Title: Proteins of normal human pancreas in formalin-fixed paraffin-embedded tissue (1 to 214 of 2568)

Normal pancreatic tissue was taken from archived formalin-fixed, paraffin-embedded clinical blocks as a reference for a study of pancreatic neuroendocrine tumours. Sections were dewaxed and their proteins extracted in SDS buffer, then digested and measured by label-free mass spectrometry. Most of the pancreas is exocrine acinar tissue that makes digestive enzymes, while the hormone-producing islets are a small fraction.

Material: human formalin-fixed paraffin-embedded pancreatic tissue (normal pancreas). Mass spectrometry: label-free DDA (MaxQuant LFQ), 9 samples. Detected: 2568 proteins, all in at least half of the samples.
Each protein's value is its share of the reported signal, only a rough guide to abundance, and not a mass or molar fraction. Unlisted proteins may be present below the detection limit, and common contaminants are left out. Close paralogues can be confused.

Pancreatic triacylglycerol lipase (PNLIP): 2.5%; Carboxypeptidase A1 (CPA1): 2.3%; Pancreatic alpha-amylase (AMY2A): 2%; Carboxypeptidase B (CPB1): 2%; Actin, cytoplasmic 1 (ACTB): 1.6%; Albumin (ALB): 1.5%; Hemoglobin subunit beta (HBB): 1.5%; Protein disulfide-isomerase (P4HB): 1.4%; Bile salt-activated lipase (CEL): 1.3%; Hemoglobin subunit alpha (HBA1): 1.2%; Glycine amidinotransferase, mitochondrial (GATM): 1.1%; Elongation factor 1-alpha 1 (EEF1A1/EEF1A1P5): 1.1%; Keratin, type II cytoskeletal 8 (KRT8): 0.99%; Endoplasmic reticulum chaperone BiP (HSPA5): 0.96%; Histone H4 (H4C1): 0.9%; Endoplasmin (HSP90B1): 0.87%.
Keratin, type I cytoskeletal 18 (KRT18): 0.78%; Protein disulfide-isomerase A2 (PDIA2): 0.77%; Ribosome-binding protein 1 (RRBP1): 0.74%; Chymotrypsinogen B2 (CTRB2): 0.72%; Elongation factor 2 (EEF2): 0.71%; Chymotrypsin-like elastase family member 3A (CELA3A): 0.69%; Vimentin (VIM): 0.69%; trypsin (PRSS3): 0.63%; Annexin A4 (ANXA4): 0.58%; Histone H2A type 2-C (H2AC20/H2AC18): 0.55%; Histone H2B type 1-M (H2BC14/H2BC15/H2BC9/…): 0.55%; Protein disulfide-isomerase A3 (PDIA3): 0.51%; Carboxypeptidase A2 (CPA2): 0.48%; Aldehyde dehydrogenase 1A1 (ALDH1A1): 0.48%; Protein disulfide-isomerase A4 (PDIA4): 0.47%; Histone H3.3 (H3-3A/H3-5): 0.46%.
Tubulin beta-4B chain (TUBB4B): 0.46%; Pancreatic lipase-related protein 2 (PNLIPRP2): 0.46%; Chymotrypsin-like elastase family member 2A (CELA2A): 0.44%; ATP synthase F(1) complex subunit beta, mitochondrial (ATP5F1B): 0.43%; Tubulin alpha-1C chain (TUBA1C): 0.42%; Colipase (CLPS): 0.41%; Protein disulfide-isomerase A6 (PDIA6): 0.37%; Chymotrypsin-C (CTRC): 0.37%; Serine protease 1 (PRSS1): 0.37%; Trypsin-2 (PRSS2): 0.36%; Glyceraldehyde-3-phosphate dehydrogenase (GAPDH): 0.35%; Glutathione S-transferase A2 (GSTA2): 0.35%; Peptidyl-prolyl cis-trans isomerase B (PPIB): 0.34%; Staphylococcal nuclease domain-containing protein 1 (SND1): 0.34%; Epoxide hydrolase 1 (EPHX1): 0.34%; Small ribosomal subunit protein uS3 (RPS3): 0.34%.
Clathrin heavy chain 1 (CLTC): 0.32%; Phosphatidylethanolamine-binding protein 1 (PEBP1): 0.32%; ATP synthase F(1) complex subunit alpha, mitochondrial (ATP5F1A): 0.32%; Peroxiredoxin-4 (PRDX4): 0.31%; Transketolase (TKT): 0.31%; Myosin-9 (MYH9): 0.31%; Prelamin-A/C (LMNA): 0.3%; Large ribosomal subunit protein uL4 (RPL4): 0.3%; Triosephosphate isomerase (TPI1): 0.3%; 4-aminobutyrate aminotransferase, mitochondrial (ABAT): 0.29%; Dolichyl-diphosphooligosaccharide--protein glycosyltransferase subunit 1 (RPN1): 0.28%; Small ribosomal subunit protein uS2 (RPSA): 0.28%; Small ribosomal subunit protein uS4 (RPS9): 0.28%; Hypoxia up-regulated protein 1 (HYOU1): 0.28%; Small ribosomal subunit protein eS4, X isoform (RPS4X): 0.28%; Large ribosomal subunit protein eL6 (RPL6): 0.27%.
Malate dehydrogenase, mitochondrial (MDH2): 0.27%; Collagen alpha-3(VI) chain (COL6A3): 0.27%; Heat shock cognate 71 kDa protein (HSPA8): 0.27%; Dolichyl-diphosphooligosaccharide--protein glycosyltransferase subunit 2 (RPN2): 0.27%; Elongation factor 1-gamma (EEF1G): 0.26%; Annexin A5 (ANXA5): 0.25%; D-3-phosphoglycerate dehydrogenase (PHGDH): 0.25%; Large ribosomal subunit protein uL30 (RPL7): 0.25%; Pyruvate kinase PKM (PKM): 0.24%; Alpha-actinin-4 (ACTN4): 0.24%; Phosphoglycerate kinase 1 (PGK1): 0.24%; 14-3-3 protein epsilon (YWHAE): 0.24%; Histone H1.4 (H1-4): 0.24%; Vigilin (HDLBP): 0.24%; Pancreatic secretory granule membrane major glycoprotein GP2 (GP2): 0.23%; Cytoplasmic dynein 1 heavy chain 1 (DYNC1H1): 0.23%.
Peptidyl-prolyl cis-trans isomerase A (PPIA): 0.23%; Large ribosomal subunit protein eL13 (RPL13): 0.23%; Acetyl-CoA acetyltransferase, mitochondrial (ACAT1): 0.22%; 60 kDa heat shock protein, mitochondrial (HSPD1): 0.22%; Small ribosomal subunit protein uS5 (RPS2): 0.22%; Actin, alpha cardiac muscle 1 (ACTC1/ACTA1/ACTG2): 0.21%; Keratin, type I cytoskeletal 19 (KRT19): 0.21%; Isocitrate dehydrogenase [NADP], mitochondrial (IDH2): 0.21%; Transitional endoplasmic reticulum ATPase (VCP): 0.21%; Calreticulin (CALR): 0.21%; Chymotrypsin-like elastase family member 3B (CELA3B): 0.21%; Small ribosomal subunit protein eS1 (RPS3A): 0.21%; Annexin A2 (ANXA2/ANXA2P2): 0.2%; Heat shock protein HSP 90-beta (HSP90AB1): 0.2%; Lithostathine-1-alpha (REG1A): 0.2%; Small ribosomal subunit protein RACK1 (RACK1): 0.2%.
Small ribosomal subunit protein uS13 (RPS18): 0.2%; Large ribosomal subunit protein eL8 (RPL7A): 0.2%; Catenin beta-1 (CTNNB1): 0.2%; Mitochondrial 10-formyltetrahydrofolate dehydrogenase (ALDH1L2): 0.19%; Neutral alpha-glucosidase AB (GANAB): 0.19%; Large ribosomal subunit protein uL10 (RPLP0): 0.19%; Large ribosomal subunit protein uL3 (RPL3): 0.18%; Calnexin (CANX): 0.18%; Heterogeneous nuclear ribonucleoprotein K (HNRNPK): 0.18%; Fructose-bisphosphate aldolase A (ALDOA): 0.18%; Small ribosomal subunit protein uS10 (RPS20): 0.18%; ADP/ATP translocase 2 (SLC25A5): 0.17%; Aconitate hydratase, mitochondrial (ACO2): 0.17%; Heat shock protein beta-1 (HSPB1): 0.17%; Small ribosomal subunit protein uS15 (RPS13): 0.17%; Heterogeneous nuclear ribonucleoproteins A2/B1 (HNRNPA2B1): 0.17%.
Filamin-A (FLNA): 0.16%; Small ribosomal subunit protein uS9 (RPS16): 0.16%; Leukocyte elastase inhibitor (SERPINB1): 0.16%; Spectrin alpha chain, non-erythrocytic 1 (SPTAN1): 0.16%; Elongation factor Tu, mitochondrial (TUFM): 0.16%; Ubiquitin-ribosomal protein eS31 fusion protein (RPS27A): 0.16%; Large ribosomal subunit protein uL2 (RPL8): 0.16%; Large ribosomal subunit protein eL18 (RPL18): 0.16%; Peroxiredoxin-1 (PRDX1): 0.16%; Plectin (PLEC): 0.16%; All-trans-retinol dehydrogenase [NAD(+)] ADH1B (ADH1B): 0.16%; Eukaryotic translation initiation factor 5A-1 (EIF5A/EIF5AL1): 0.15%; Large ribosomal subunit protein uL18 (RPL5): 0.15%; Rab GDP dissociation inhibitor beta (GDI2): 0.15%; Alpha-enolase (ENO1): 0.15%; L-lactate dehydrogenase B chain (LDHB): 0.15%.
Large ribosomal subunit protein uL23 (RPL23A): 0.15%; Small ribosomal subunit protein eS8 (RPS8): 0.15%; Small ribosomal subunit protein uS17 (RPS11): 0.15%; Epididymis luminal protein 214 (HEL-214): 0.15%; Coatomer subunit alpha (COPA): 0.14%; Small ribosomal subunit protein eS7 (RPS7): 0.14%; Glutathione S-transferase P (GSTP1): 0.14%; Peroxiredoxin-2 (PRDX2): 0.14%; Serotransferrin (TF): 0.14%; Nucleoside diphosphate kinase B (NME2): 0.14%; Alpha-amylase 2B (AMY2B): 0.14%; Histone H3-7 (H3-7): 0.13%; Peroxiredoxin-6 (PRDX6): 0.13%; Spectrin beta chain, non-erythrocytic 1 (SPTBN1): 0.13%; Small ribosomal subunit protein eS19 (RPS19): 0.13%; Eukaryotic initiation factor 4A-II (EIF4A2): 0.13%.
Basement membrane-specific heparan sulfate proteoglycan core protein (HSPG2): 0.13%; Leucine-rich repeat-containing protein 59 (LRRC59): 0.13%; Annexin A6 (ANXA6): 0.13%; Filamin-B (FLNB): 0.12%; Large ribosomal subunit protein uL1 (RPL10A): 0.12%; Sarcosine dehydrogenase, mitochondrial (SARDH): 0.12%; L-lactate dehydrogenase A chain (LDHA): 0.12%; Valine--tRNA ligase (VARS1): 0.12%; Aldo-keto reductase family 1 member A1 (AKR1A1): 0.12%; Large ribosomal subunit protein eL15 (RPL15): 0.12%; Large ribosomal subunit protein eL31 (RPL31): 0.12%; Peptidyl-prolyl cis-trans isomerase FKBP11 (FKBP11): 0.12%; Large ribosomal subunit protein eL14 (RPL14): 0.12%; Sodium/potassium-transporting ATPase subunit alpha-1 (ATP1A1): 0.12%; Glutamine--fructose-6-phosphate aminotransferase [isomerizing] 1 (GFPT1): 0.11%; Parkinson disease protein 7 (PARK7): 0.11%.
Protein ERGIC-53 (LMAN1): 0.11%; Ubiquitin-like modifier-activating enzyme 1 (UBA1): 0.11%; Trifunctional enzyme subunit alpha, mitochondrial (HADHA): 0.11%; Heat shock 70 kDa protein 6 (HSPA6/HSPA7): 0.11%; Glucose-6-phosphate isomerase (B4DVJ0): 0.11%; Large ribosomal subunit protein uL14 (RPL23): 0.11%; Large ribosomal subunit protein uL15 (RPL27A): 0.11%; Small ribosomal subunit protein uS8 (RPS15A): 0.11%; Syncollin (SYCN): 0.11%; Fibrillin-1 (FBN1): 0.11%; Small ribosomal subunit protein uS11 (RPS14): 0.11%; Large ribosomal subunit protein uL6 (RPL9): 0.11%; Heterogeneous nuclear ribonucleoprotein M (HNRNPM): 0.11%; Cytosolic non-specific dipeptidase (CNDP2): 0.11%; Large ribosomal subunit protein uL16 (RPL10): 0.11%; Ras GTPase-activating-like protein IQGAP1 (IQGAP1): 0.1%.
Heat shock protein HSP 90-alpha (HSP90AA1): 0.1%; Very long-chain specific acyl-CoA dehydrogenase, mitochondrial (ACADVL): 0.1%; Vinculin (VCL): 0.1%; Large ribosomal subunit protein uL11 (RPL12): 0.1%; Phosphoserine aminotransferase (PSAT1): 0.1%; Heat shock 70 kDa protein 1B (HSPA1B/HSPA1A): 0.1%; Endoplasmic reticulum resident protein 27 (ERP27): 0.1%; Glutamate dehydrogenase 1, mitochondrial (GLUD1): 0.1%; Small ribosomal subunit protein eS12 (RPS12): 0.1%; Phosphoglucomutase-1 (PGM1): 0.1%; Methylmalonate-semialdehyde/malonate-semialdehyde dehydrogenase [acylating], mitochondrial (ALDH6A1): 0.099%; Small ribosomal subunit protein uS7 (RPS5): 0.099%; Dolichyl-diphosphooligosaccharide--protein glycosyltransferase 48 kDa subunit (DDOST): 0.099%; Elongation factor 1-delta (EEF1D): 0.099%; Small ribosomal subunit protein eS25 (RPS25): 0.099%; DNA-dependent protein kinase catalytic subunit (PRKDC): 0.098%.
Large ribosomal subunit protein uL22 (RPL17): 0.098%; Stress-70 protein, mitochondrial (HSPA9): 0.097%; Bifunctional glutamate/proline--tRNA ligase (EPRS1): 0.096%; Quinone oxidoreductase (CRYZ): 0.096%; Dolichyl-diphosphooligosaccharide--protein glycosyltransferase subunit STT3A (STT3A): 0.096%; Cytoskeleton-associated protein 4 (CKAP4): 0.094%; Complement C3 (C3): 0.093%; Coatomer subunit beta (COPB1): 0.091%; Phosphoglycerate mutase 1 (PGAM1): 0.091%; T-complex protein 1 subunit beta (CCT2): 0.091%; Large ribosomal subunit protein eL21 (RPL21): 0.091%; Large ribosomal subunit protein P2 (RPLP2): 0.09%; Heterogeneous nuclear ribonucleoprotein U (HNRNPU): 0.09%; Small ribosomal subunit protein eS6 (RPS6): 0.09%; Prohibitin-2 (PHB2): 0.09%; Phospholipase A2 (PLA2G1B): 0.09%.
Splicing factor, proline- and glutamine-rich (SFPQ): 0.09%; Moesin (MSN): 0.089%; Cytoplasmic aconitate hydratase (ACO1): 0.088%; Protein transport protein Sec31A (SEC31A): 0.088%; Aspartate aminotransferase, mitochondrial (GOT2): 0.087%; Large ribosomal subunit protein eL32 (RPL32): 0.087%.

The most abundant proteins are acinar digestive enzymes, including pancreatic lipase, carboxypeptidases A1 and B, alpha-amylase, bile salt-activated lipase, chymotrypsinogen, elastases and trypsins. Endoplasmic reticulum folding proteins such as the protein disulfide-isomerases, BiP and endoplasmin rank high, consistent with cells specialised for secretion. Hemoglobin and albumin reflect blood retained in the tissue.